== ydcK, Uncharacterized acetyltransferase YdcK in Escherichia coli ==

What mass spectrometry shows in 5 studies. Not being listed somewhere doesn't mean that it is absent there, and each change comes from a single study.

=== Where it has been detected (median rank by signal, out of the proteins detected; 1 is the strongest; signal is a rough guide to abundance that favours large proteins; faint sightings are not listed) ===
cultured cells: #1300 of 2300 (2 studies, 990 to 1500)
biofilm: #1700 of 2500 (1 study)

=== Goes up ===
5x rnpA49 amplification vs rnpA49 parent, both at 30 C [Escherichia coli K-12 MG1655 cultures]: 1.4x (n=2)

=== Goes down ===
exponential phase vs lag phase [Escherichia coli K-12 DH5α cells grown in M9LB medium]: 1.4x (n=3)
hfq deletion vs wild type [Escherichia coli K-12 MG1655 cells grown in Gutnick minimal medium and nitrogen-starved for 24 h]: 3.4x (n=3)
lon E240K suppressor vs rnpA49 parent, both at 40 C [Escherichia coli K-12 MG1655 cultures]: 1.5x (n=2)